**Proteins of freshwater-acclimated Nile tilapia gill epithelium (rows 1–364 of 728)**

Gill epithelium was taken from Nile tilapia (Oreochromis niloticus) kept in freshwater. Proteins were measured by label-free data-dependent LC-MS/MS. The fish gill is a thin, heavily perfused epithelium that handles gas exchange and ion uptake, so blood proteins are expected alongside the epithelial cells.

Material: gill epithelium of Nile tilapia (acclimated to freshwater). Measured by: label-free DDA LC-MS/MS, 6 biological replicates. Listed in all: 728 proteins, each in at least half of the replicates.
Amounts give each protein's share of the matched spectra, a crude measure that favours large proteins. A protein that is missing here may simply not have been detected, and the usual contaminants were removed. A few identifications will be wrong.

rank,id,protein,abundance (%),found_in
1,XP_003443175.1,"actin, cytoplasmic 1",5.7,6/6
2,XP_003442126.1,hemoglobin subunit beta-A,5.5,6/6
3,XP_005468816.1,hemoglobin subunit alpha-B,3.7,6/6
4,XP_005458821.1,filamin-A isoform X1,3.3,6/6
5,XP_019213321.1,hemoglobin subunit alpha-A,2.4,6/6
6,XP_003441591.1,intermediate filament protein ON3,1.3,6/6
7,XP_025755734.1,serotransferrin-like isoform X1,1.3,6/6
8,XP_013126432.2,neuroblast differentiation-associated protein AHNAK,1.1,6/6
9,XP_005470244.1,myosin-9 isoform X2,1,4/6
10,XP_019212735.1,alpha-2-macroglobulin,0.84,6/6
11,NP_001266576.1,elongation factor 1a,0.8,6/6
12,XP_013128933.2,histidine-rich glycoprotein isoform X1,0.8,6/6
13,XP_005468556.1,myosin-9 isoform X2,0.79,4/6
14,XP_019208774.1,tubulin alpha chain isoform X1,0.73,6/6
15,XP_003456076.1,L-lactate dehydrogenase B chain,0.73,6/6
16,XP_019208998.1,hemopexin isoform X1,0.72,6/6
17,XP_019219949.1,,0.7,6/6
18,XP_003457500.1,collagen alpha-1(VI) chain,0.68,6/6
19,XP_003444532.1,"actin, cytoplasmic 1",0.67,6/6
20,XP_003449376.1,apolipoprotein A-I,0.65,6/6
21,XP_019209873.1,,0.64,6/6
22,XP_003449188.1,"keratin, type II cytoskeletal 8",0.62,6/6
23,XP_013119750.1,fibrinogen alpha chain,0.61,6/6
24,XP_005458334.1,histidine-rich glycoprotein,0.59,6/6
25,XP_003437831.2,gelsolin isoform X1,0.59,6/6
26,XP_019209872.1,histone H2A,0.58,6/6
27,XP_019215643.1,fibrinogen gamma chain,0.57,6/6
28,XP_013120959.2,collagen alpha-2(VI) chain,0.56,6/6
29,XP_003448938.1,heat shock cognate 71 kDa protein,0.56,6/6
30,XP_003455078.1,tubulin beta-1 chain,0.56,6/6
31,XP_003449546.1,plastin-2,0.52,6/6
32,XP_003440908.1,"ATP synthase subunit beta, mitochondrial",0.5,6/6
33,XP_013127691.1,collagen alpha-1(XII) chain isoform X1,0.49,6/6
34,XP_003446598.2,sodium/potassium-transporting ATPase subunit alpha-1-like isoform X1,0.48,6/6
35,XP_013120574.1,talin-1,0.48,6/6
36,XP_025758130.1,histone H3,0.48,6/6
37,NP_001266481.1,"glyceraldehyde-3-phosphate dehydrogenase, testis-specific",0.47,6/6
38,NP_001269826.1,collagen alpha-2(I) chain precursor,0.47,6/6
39,XP_013127089.1,fibronectin isoform X2,0.47,6/6
40,XP_019203045.1,complement C3,0.47,6/6
41,XP_025762131.1,hemoglobin subunit beta-A-like isoform X2,0.46,5/6
42,XP_019209097.1,alpha-1-antitrypsin homolog,0.45,6/6
43,XP_003443722.1,"malate dehydrogenase, mitochondrial",0.44,6/6
44,XP_003452138.1,14-3-3 protein zeta/delta,0.43,6/6
45,XP_019205602.1,"keratin, type II cytoskeletal 8",0.43,6/6
46,XP_019213314.1,hemoglobin subunit beta-A,0.42,6/6
47,NP_001266373.1,collagen alpha-1(I) chain precursor,0.42,6/6
48,XP_005465527.2,blastomere cadherin,0.41,6/6
49,XP_003455534.1,peptidyl-prolyl cis-trans isomerase,0.41,6/6
50,XP_003447228.1,adenylyl cyclase-associated protein 1,0.41,6/6
51,XP_003446867.1,fructose-bisphosphate aldolase C-B,0.4,6/6
52,XP_003448256.1,transketolase,0.39,6/6
53,XP_003451165.1,profilin-1,0.39,6/6
54,NP_001269818.1,collagen alpha-1(I) chain-like precursor,0.39,6/6
55,XP_003441066.1,cofilin-2,0.38,6/6
56,XP_003447699.1,14-3-3 protein beta/alpha-A,0.38,6/6
57,NP_001266612.1,myoglobin,0.38,6/6
58,XP_003455581.2,fibrinogen beta chain,0.38,6/6
59,XP_003451313.1,,0.38,6/6
60,XP_003446142.1,"ATP synthase subunit alpha, mitochondrial",0.38,6/6
61,XP_003449078.1,ubiquitin-60S ribosomal protein L40,0.37,6/6
62,XP_003444248.1,gelsolin,0.37,6/6
63,XP_003442742.1,WD repeat-containing protein 1,0.36,6/6
64,XP_003454679.1,"keratin, type I cytoskeletal 19",0.36,6/6
65,XP_005471558.1,"actin, aortic smooth muscle",0.35,6/6
66,XP_019206034.1,epiplakin isoform X2,0.35,6/6
67,XP_003459724.1,nucleoside diphosphate kinase A2,0.34,6/6
68,XP_003456776.1,carbonic anhydrase,0.32,6/6
69,XP_005473942.1,hyaluronan-binding protein 2 isoform X1,0.32,6/6
70,XP_003445574.1,annexin A1,0.31,6/6
71,XP_003458754.1,macrophage-capping protein isoform X2,0.31,5/6
72,XP_003444234.1,14-3-3 protein beta/alpha-A,0.3,6/6
73,XP_003451117.1,granzyme K,0.3,6/6
74,XP_003445508.2,alpha-actinin-1 isoform X1,0.29,6/6
75,XP_003450633.1,triosephosphate isomerase B,0.29,6/6
76,XP_003453803.1,peroxiredoxin-1,0.28,6/6
77,XP_003455475.1,protein disulfide-isomerase A3,0.28,6/6
78,XP_003448052.1,protein disulfide-isomerase,0.28,6/6
79,XP_003439431.1,coactosin-like protein,0.28,6/6
80,XP_005478746.1,elongation factor 2,0.27,6/6
81,XP_019219953.1,collagen alpha-6(VI) chain isoform X1,0.27,6/6
82,XP_003449793.1,rab GDP dissociation inhibitor beta,0.27,6/6
83,XP_005471393.1,vinculin,0.27,6/6
84,XP_019217099.1,kielin/chordin-like protein isoform X8,0.27,5/6
85,XP_003448999.4,40S ribosomal protein S3,0.26,6/6
86,XP_003456217.1,moesin isoform X1,0.26,6/6
87,XP_019204552.1,collagen alpha-1(XII) chain isoform X1,0.25,5/6
88,XP_003439726.2,granzyme B,0.25,6/6
89,XP_005463588.1,low choriolytic enzyme,0.25,6/6
90,XP_013132127.1,myosin-11 isoform X2,0.25,4/6
91,XP_005478145.1,myosin light polypeptide 6 isoform X1,0.25,6/6
92,XP_003454040.2,rho GDP-dissociation inhibitor 1 isoform X1,0.24,6/6
93,XP_005454127.1,"keratin, type I cytoskeletal 18",0.24,6/6
94,XP_003457284.1,uncharacterized protein tbtbp,0.23,6/6
95,XP_003441805.1,"glutamate dehydrogenase, mitochondrial",0.23,6/6
96,XP_003453824.1,"keratin, type I cytoskeletal 20",0.23,6/6
97,XP_003441481.1,F-actin-capping protein subunit beta isoform X2,0.23,6/6
98,XP_003450542.1,uncharacterized protein apo14kda,0.23,6/6
99,XP_003449374.1,transgelin isoform X2,0.23,6/6
100,NP_001266527.1,annexin A10,0.22,6/6
101,XP_003460107.1,calpain-2 catalytic subunit isoform X1,0.22,6/6
102,XP_003440736.1,calmodulin,0.22,6/6
103,XP_019216598.1,endoplasmic reticulum chaperone BiP,0.22,6/6
104,XP_025764249.1,mucin-5AC-like,0.22,6/6
105,XP_003440458.1,isocitrate dehydrogenase,0.22,6/6
106,XP_025760809.1,aggrecan core protein,0.22,6/6
107,XP_003454771.1,sodium/potassium-transporting ATPase subunit beta-233,0.22,6/6
108,XP_003446855.1,superoxide dismutase,0.21,6/6
109,XP_019208299.2,collagen alpha-3(VI) chain,0.21,6/6
110,XP_003452012.1,voltage-dependent anion-selective channel protein 2,0.21,6/6
111,XP_013125417.1,,0.21,5/6
112,XP_003444080.1,protein NDRG1 isoform X1,0.21,6/6
113,XP_005463063.1,clathrin heavy chain 1 isoform X1,0.21,6/6
114,XP_013127438.1,heat shock protein HSP 90-beta,0.2,6/6
115,XP_019211752.1,collagen alpha-5(IV) chain isoform X1,0.2,6/6
116,XP_019220227.1,,0.2,6/6
117,XP_003448978.3,glutathione S-transferase A isoform X2,0.2,6/6
118,XP_003439893.1,tropomyosin alpha-4 chain isoform X4,0.2,6/6
119,XP_025759891.1,collagen alpha-2(VI) chain,0.2,6/6
120,XP_019206436.1,biotinidase isoform X1,0.2,6/6
121,XP_025757555.1,enolase isoform X1,0.2,6/6
122,NP_001298250.1,serotransferrin-like precursor,0.2,6/6
123,XP_003439283.1,"myosin regulatory light chain 2, smooth muscle minor isoform",0.19,6/6
124,XP_005469730.1,copine-1,0.19,6/6
125,XP_003440148.1,,0.19,6/6
126,XP_003439943.1,peroxiredoxin-6,0.19,6/6
127,XP_003459908.2,"malate dehydrogenase, cytoplasmic isoform X2",0.19,6/6
128,XP_013130399.2,,0.18,6/6
129,XP_003437702.2,pyruvate kinase PKM isoform X1,0.18,6/6
130,XP_003451866.1,plastin-3,0.18,6/6
131,XP_019207676.1,trypsin,0.18,6/6
132,XP_003447562.1,peptidyl-prolyl cis-trans isomerase B,0.18,6/6
133,XP_003451958.1,actin-related protein 3,0.18,5/6
134,XP_003445650.1,serine protease inhibitor A3K,0.18,6/6
135,XP_005451353.1,eosinophil peroxidase,0.17,6/6
136,XP_019203149.2,serotransferrin,0.17,6/6
137,XP_003442446.1,coronin-1A,0.17,6/6
138,XP_003453233.1,glycerol-3-phosphate dehydrogenase 1-like protein,0.17,6/6
139,XP_005466057.1,leukocyte elastase inhibitor isoform X1,0.17,6/6
140,XP_025762368.1,immunoglobulin mu heavy chain-like isoform X3,0.17,4/6
141,XP_003451163.1,beta-enolase,0.16,6/6
142,XP_003454217.1,phosphatidylethanolamine-binding protein 1,0.16,6/6
143,XP_003456940.1,ras GTPase-activating-like protein IQGAP1,0.16,6/6
144,XP_003446112.1,protamine-like protein,0.16,6/6
145,XP_005476741.1,far upstream element-binding protein 1 isoform X1,0.15,6/6
146,XP_003448535.1,calreticulin,0.15,6/6
147,XP_019205491.1,14-3-3 protein beta/alpha,0.15,6/6
148,XP_003455365.1,guanine nucleotide-binding protein G(I)/G(S)/G(T) subunit beta-1,0.15,6/6
149,XP_003441590.1,protein-glutamine gamma-glutamyltransferase 2,0.15,5/6
150,XP_019211462.1,mucin-2,0.15,5/6
151,XP_003459589.1,histone H1-like,0.15,6/6
152,XP_003440941.1,hemopexin,0.15,6/6
153,XP_003444952.1,"6-phosphogluconate dehydrogenase, decarboxylating",0.15,6/6
154,XP_003455287.1,adseverin isoform X1,0.15,6/6
155,XP_003452369.1,epithelial cell adhesion molecule isoform X1,0.15,6/6
156,XP_003438377.1,actin-related protein 2,0.15,6/6
157,XP_019204728.1,calpain-1 catalytic subunit isoform X1,0.14,6/6
158,XP_003451720.1,transitional endoplasmic reticulum ATPase,0.14,6/6
159,XP_003449406.2,sex hormone-binding globulin,0.14,6/6
160,XP_003458996.1,ceruloplasmin,0.14,6/6
161,XP_003441589.1,"keratin, type I cytoskeletal 18",0.14,6/6
162,XP_003441247.1,nidogen-1,0.14,6/6
163,XP_003448420.1,adenosylhomocysteinase,0.13,6/6
164,XP_025760689.1,alpha-2-macroglobulin,0.13,6/6
165,XP_003451499.1,phosphoglycerate kinase 1,0.13,6/6
166,XP_019221421.1,histone H2A.V,0.13,6/6
167,XP_003442910.1,"glycogen phosphorylase, liver form",0.13,6/6
168,XP_019213315.1,hemoglobin subunit alpha-A,0.13,6/6
169,XP_005477134.2,,0.13,6/6
170,XP_019203683.1,alpha-2-HS-glycoprotein,0.13,6/6
171,XP_019223220.1,,0.13,6/6
172,XP_005454005.1,nucleolin,0.13,6/6
173,XP_013124055.1,von Willebrand factor isoform X1,0.13,6/6
174,XP_003454596.1,"isoleucine--tRNA ligase, cytoplasmic",0.13,6/6
175,XP_003446896.1,ADP/ATP translocase 2,0.13,6/6
176,XP_019217361.1,catalase,0.13,6/6
177,XP_003442303.1,"aspartate aminotransferase, mitochondrial",0.12,5/6
178,XP_013130916.1,granzyme B-like,0.12,6/6
179,XP_003455870.1,SH3 domain-binding glutamic acid-rich-like protein,0.12,6/6
180,XP_003447706.1,"pyruvate dehydrogenase E1 component subunit beta, mitochondrial",0.12,6/6
181,XP_003443932.1,endoplasmin,0.12,6/6
182,XP_013127167.2,uncharacterized protein LOC100699201,0.12,6/6
183,XP_003444749.1,fructose-bisphosphate aldolase B,0.12,6/6
184,XP_013130931.1,anionic trypsin-1-like,0.12,6/6
185,XP_003439323.1,carbonic anhydrase 1,0.12,6/6
186,XP_003444774.1,EH domain-containing protein 1,0.12,6/6
187,XP_003444601.2,granzyme K,0.12,5/6
188,XP_005462493.1,alpha-2-macroglobulin,0.12,6/6
189,XP_003439728.1,granzyme G,0.12,6/6
190,XP_003443119.1,ATP-dependent RNA helicase DDX39A,0.12,6/6
191,XP_019205831.1,,0.12,5/6
192,XP_003455398.1,profilin-2 isoform X1,0.12,6/6
193,XP_005464226.1,eukaryotic initiation factor 4A-I,0.11,6/6
194,XP_013129039.1,"aconitate hydratase, mitochondrial",0.11,6/6
195,XP_003449253.1,F-actin-capping protein subunit alpha-2,0.11,6/6
196,XP_013132431.1,IgGFc-binding protein,0.11,6/6
197,XP_003458375.1,galectin-9,0.11,6/6
198,XP_003439355.1,proteasome activator complex subunit 2,0.11,6/6
199,XP_003456000.1,actin-related protein 2/3 complex subunit 1B,0.11,6/6
200,XP_003441862.2,annexin A4,0.11,6/6
201,XP_019222038.1,glutathione S-transferase omega-1,0.11,6/6
202,XP_003457343.1,"GDP-mannose 4,6 dehydratase",0.11,6/6
203,XP_003456842.1,plastin-3,0.11,6/6
204,XP_003448885.1,lamin-B2,0.11,6/6
205,XP_003451392.3,"granzyme B(G,H) isoform X3",0.11,6/6
206,XP_003439506.1,"spectrin alpha chain, non-erythrocytic 1 isoform X1",0.11,6/6
207,XP_005474911.1,alpha-actinin-4 isoform X4,0.11,5/6
208,XP_003441603.1,60S acidic ribosomal protein P0,0.11,6/6
209,XP_003458332.2,glucose-6-phosphate isomerase,0.11,6/6
210,XP_003459604.1,prothymosin alpha-B,0.1,6/6
211,XP_019221888.1,B-cadherin,0.1,6/6
212,XP_003448825.2,antithrombin-III,0.1,6/6
213,XP_019214224.1,inter-alpha-trypsin inhibitor heavy chain H3,0.1,6/6
214,XP_003448254.1,,0.1,6/6
215,XP_019216107.1,high mobility group protein B2 isoform X1,0.1,6/6
216,XP_005453492.1,creatine kinase B-type isoform X2,0.1,6/6
217,XP_005465753.2,uncharacterized protein LOC102080130,0.1,5/6
218,XP_003455997.3,"actin, cytoplasmic 2",0.1,6/6
219,XP_003449652.1,60S ribosomal protein L7a,0.099,6/6
220,XP_005473393.1,coronin-1C isoform X1,0.099,6/6
221,XP_003437649.1,,0.099,6/6
222,XP_003452717.1,glutamine--fructose-6-phosphate aminotransferase [isomerizing] 1,0.099,6/6
223,XP_003438945.1,"citrate synthase, mitochondrial",0.098,6/6
224,XP_019207063.1,,0.097,5/6
225,XP_003450524.1,"peroxiredoxin-5, mitochondrial",0.097,6/6
226,XP_003456907.1,transgelin,0.097,6/6
227,XP_005455851.1,serine/threonine-protein phosphatase 2A 65 kDa regulatory subunit A beta isoform,0.096,6/6
228,XP_003445902.1,catenin alpha-1,0.096,6/6
229,XP_003446597.2,sodium/potassium-transporting ATPase subunit alpha-1 isoform X1,0.096,6/6
230,XP_003448996.1,calpain small subunit 1,0.096,6/6
231,XP_019200794.1,tubulin alpha chain-like,0.095,5/6
232,XP_003459856.1,anterior gradient protein 2 homolog,0.094,6/6
233,XP_003453476.1,heterogeneous nuclear ribonucleoprotein A/B,0.093,6/6
234,XP_019219732.1,heterogeneous nuclear ribonucleoprotein A0,0.093,6/6
235,XP_019202048.1,,0.092,6/6
236,XP_005452412.1,sodium/potassium-transporting ATPase subunit alpha-1 isoform X4,0.091,6/6
237,gnb2l1,Small ribosomal subunit protein RACK1,0.091,6/6
238,XP_005456480.2,,0.09,5/6
239,XP_019214381.1,,0.088,5/6
240,XP_003439495.1,"alanine--tRNA ligase, cytoplasmic",0.088,6/6
241,XP_005478077.1,cysteine and glycine-rich protein 2,0.088,6/6
242,XP_013121533.1,protein S100-P,0.088,6/6
243,XP_003454182.1,"aspartate aminotransferase, cytoplasmic",0.087,6/6
244,XP_003448795.2,histone H1.10,0.086,6/6
245,XP_003455876.1,phosphoglycerate mutase 1,0.085,6/6
246,XP_005464119.1,,0.084,5/6
247,XP_003457778.1,"40S ribosomal protein S4, X isoform",0.083,6/6
248,XP_003453690.1,uncharacterized protein LOC100693816,0.083,5/6
249,XP_019209064.1,,0.082,6/6
250,XP_019214720.1,,0.082,6/6
251,XP_019210824.1,cationic trypsin-like,0.079,5/6
252,XP_003437812.1,calponin-2,0.079,6/6
253,XP_003446102.1,kallikrein-2,0.078,5/6
254,XP_003442707.1,actin-related protein 2/3 complex subunit 4,0.078,6/6
255,XP_013130339.1,60S ribosomal protein L6,0.077,6/6
256,XP_003458204.1,cofilin-2,0.077,5/6
257,XP_003451115.1,granzyme A,0.077,5/6
258,XP_003441111.1,PDZ and LIM domain protein 1,0.076,6/6
259,XP_003452876.1,40S ribosomal protein S2,0.076,6/6
260,XP_003449154.1,"serine--tRNA ligase, cytoplasmic",0.075,5/6
261,XP_003443960.1,twinfilin-1,0.075,6/6
262,XP_003444628.1,GTP-binding nuclear protein Ran,0.075,6/6
263,XP_003442201.1,"2',3'-cyclic-nucleotide 3'-phosphodiesterase",0.074,6/6
264,XP_019213869.1,tryptase-2,0.074,5/6
265,XP_003452493.1,ictacalcin,0.074,6/6
266,XP_005469207.1,GTPase IMAP family member 4-like,0.073,6/6
267,XP_003451301.1,apoptosis-associated speck-like protein containing a CARD isoform X1,0.073,6/6
268,XP_013125762.1,heterogeneous nuclear ribonucleoprotein A0,0.072,6/6
269,XP_003454556.1,hexokinase-1,0.072,6/6
270,XP_003446442.1,60S ribosomal protein L23,0.072,5/6
271,XP_003450837.1,transaldolase,0.072,6/6
272,XP_003456322.1,"60 kDa heat shock protein, mitochondrial",0.071,6/6
273,XP_003454240.1,40S ribosomal protein S6,0.071,6/6
274,XP_005457144.1,phosphoglucomutase-1,0.07,6/6
275,XP_003456428.1,flavin reductase (NADPH),0.07,6/6
276,XP_005461555.1,plasminogen,0.07,5/6
277,XP_003451116.1,granzyme A,0.07,6/6
278,YP_003355025.1,cytochrome c oxidase subunit II (mitochondrion),0.07,6/6
279,XP_013129112.2,collagen alpha-5(IV) chain,0.069,6/6
280,XP_003458127.1,actin-related protein 2/3 complex subunit 2,0.069,6/6
281,XP_025759683.1,uncharacterized protein LOC109197456,0.069,6/6
282,XP_003447575.1,thioredoxin,0.068,6/6
283,XP_003451605.1,60S ribosomal protein L8,0.068,6/6
284,XP_005452619.2,septin-8-A isoform X2,0.068,6/6
285,XP_019201377.1,40S ribosomal protein S7,0.068,6/6
286,XP_025763116.1,extended synaptotagmin-1,0.067,6/6
287,XP_005461162.2,echinoderm microtubule-associated protein-like 2 isoform X1,0.067,6/6
288,XP_003451482.1,voltage-dependent anion-selective channel protein 1,0.067,6/6
289,XP_025755257.1,leukocyte elastase inhibitor-like,0.067,6/6
290,XP_003442045.1,band 3 anion exchange protein,0.067,6/6
291,XP_005462494.1,coatomer subunit delta,0.067,6/6
292,XP_005455163.1,septin-7,0.066,5/6
293,XP_005458581.1,junction plakoglobin,0.066,6/6
294,XP_005447767.1,,0.066,4/6
295,XP_003442834.1,cell division control protein 42 homolog isoform X1,0.066,6/6
296,XP_003452472.1,40S ribosomal protein S5,0.065,6/6
297,XP_003443363.1,caveolae-associated protein 2,0.065,6/6
298,XP_005455556.1,flotillin-1,0.064,6/6
299,XP_005464291.1,,0.064,5/6
300,XP_003438103.1,FK506-binding protein 1,0.063,6/6
301,XP_003441568.1,proteasome subunit alpha type-5,0.063,6/6
302,XP_003453692.1,F-actin-capping protein subunit alpha-1,0.063,6/6
303,XP_019212169.1,collagen alpha-4(VI) chain,0.063,6/6
304,XP_003447819.1,complement factor D,0.063,5/6
305,XP_003459173.1,heterogeneous nuclear ribonucleoprotein U-like protein 1,0.062,6/6
306,XP_003453015.1,ubiquitin-conjugating enzyme E2 L3,0.062,6/6
307,XP_005457575.1,cell division control protein 42 homolog,0.061,6/6
308,XP_003460147.1,40S ribosomal protein S20,0.061,6/6
309,XP_005476660.1,tropomyosin alpha-4 chain isoform X3,0.061,6/6
310,XP_003444990.1,lumican,0.061,6/6
311,XP_003455868.3,non-histone chromosomal protein HMG-14A isoform X1,0.061,6/6
312,XP_013125760.1,alcohol dehydrogenase class-3,0.061,6/6
313,XP_019207410.1,"keratin, type I cytoskeletal 18 isoform X2",0.061,6/6
314,XP_003454292.1,rho-related GTP-binding protein RhoA-C,0.061,4/6
315,XP_003446165.1,,0.061,6/6
316,XP_005475234.2,"10 kDa heat shock protein, mitochondrial isoform X2",0.06,6/6
317,XP_003440495.1,60S ribosomal protein L4,0.06,6/6
318,XP_003448307.1,heterogeneous nuclear ribonucleoprotein A1,0.06,6/6
319,XP_003449487.1,,0.06,6/6
320,XP_005458876.1,tubulin beta chain,0.059,6/6
321,XP_003445741.1,60S acidic ribosomal protein P2,0.058,6/6
322,XP_003441593.1,myosin regulatory light polypeptide 9,0.058,6/6
323,XP_003440475.1,tropomyosin alpha-1 chain isoform X6,0.058,6/6
324,XP_003441504.1,,0.057,6/6
325,XP_025760678.1,alpha-2-macroglobulin-like,0.057,6/6
326,XP_003456194.1,"apoptosis-inducing factor 1, mitochondrial isoform X1",0.057,6/6
327,XP_003448492.1,40S ribosomal protein S8,0.057,6/6
328,XP_003449725.1,40S ribosomal protein S3a,0.056,6/6
329,rps12,Small ribosomal subunit protein eS12,0.056,6/6
330,XP_019215513.1,"arachidonate 12-lipoxygenase, 12R-type",0.055,6/6
331,XP_003449234.1,,0.055,6/6
332,XP_003444095.3,"fatty acid-binding protein, heart",0.055,5/6
333,XP_003438234.1,cold-inducible RNA-binding protein isoform X1,0.055,4/6
334,XP_003444636.1,elongation factor 1-gamma,0.055,6/6
335,XP_003453032.1,myristoylated alanine-rich C-kinase substrate,0.055,6/6
336,XP_003458545.1,60S ribosomal protein L14,0.055,6/6
337,XP_003439434.1,"dihydrolipoyl dehydrogenase, mitochondrial",0.055,6/6
338,XP_003444659.1,cofilin-1,0.054,5/6
339,XP_025762930.1,60S ribosomal protein L22,0.054,5/6
340,XP_003444505.1,protein SET,0.054,6/6
341,XP_019202323.1,complement factor H isoform X1,0.053,3/6
342,XP_005469602.2,glutathione peroxidase 1,0.053,5/6
343,XP_003450541.1,apolipoprotein C-I,0.053,6/6
344,XP_003446805.1,"dihydrolipoyllysine-residue acetyltransferase component of pyruvate dehydrogenase complex, mitochondrial isoform X1",0.052,6/6
345,XP_003455220.1,"ATP synthase subunit O, mitochondrial",0.052,6/6
346,XP_019209963.1,glutamine synthetase,0.052,6/6
347,XP_003441516.1,,0.051,6/6
348,XP_005462003.1,carcinoembryonic antigen-related cell adhesion molecule 5,0.051,4/6
349,XP_005450465.1,fibronectin,0.051,6/6
350,XP_003453790.1,40S ribosomal protein S15a,0.051,6/6
351,XP_003457083.1,,0.05,6/6
352,XP_003457062.1,,0.05,5/6
353,XP_003454576.1,protein/nucleic acid deglycase DJ-1,0.05,6/6
354,XP_005467600.1,,0.05,6/6
355,XP_003455995.1,"actin, cytoplasmic 2-like isoform X1",0.05,6/6
356,XP_005478664.1,programmed cell death 6-interacting protein isoform X2,0.05,5/6
357,XP_003459537.1,proteasome activator complex subunit 1,0.049,5/6
358,XP_003444152.1,type-4 ice-structuring protein,0.049,5/6
359,XP_003439430.2,,0.049,6/6
360,XP_005459436.1,caspase-1-A,0.049,6/6
361,XP_019203429.1,,0.049,5/6
362,XP_003444996.1,staphylococcal nuclease domain-containing protein 1 isoform X1,0.048,6/6
363,XP_025761544.1,scavenger receptor cysteine-rich type 1 protein M130 isoform X1,0.048,6/6
364,XP_005463046.1,,0.048,5/6

Haemoglobin chains and plasma proteins such as serotransferrin, alpha-2-macroglobulin, hemopexin, fibrinogen and apolipoprotein A-I rank high because the gill holds a lot of blood. Cytoskeletal proteins (actin, filamin-A, myosin-9, keratin 8) and collagens of the supporting tissue are also prominent. Sodium/potassium-transporting ATPase, the main ion pump of gill ionocytes, is among the more abundant proteins.